# Rattus norvegicus Uqcc4 (Ubiquinol-cytochrome c reductase complex assembly factor 4)

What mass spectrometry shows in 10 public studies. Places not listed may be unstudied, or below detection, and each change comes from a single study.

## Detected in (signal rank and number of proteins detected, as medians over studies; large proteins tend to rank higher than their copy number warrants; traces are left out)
* heart left ventricle [rank 1500 of 3900 (1 study)]
* cardiomyocytes [rank 2200 of 4000 (1 study)]
* kidney tubules [rank 2900 of 5900 (1 study)]
* glomerulus [rank 3100 of 6200 (1 study)]
* hippocampus [rank 4000 of 8000 (3 studies, 3000 to 5600)]
* heart [rank 3600 of 6400 (3 studies, 2400 to 4600)]
* neurointermediate lobe of pituitary [rank 4400 of 6800 (1 study)]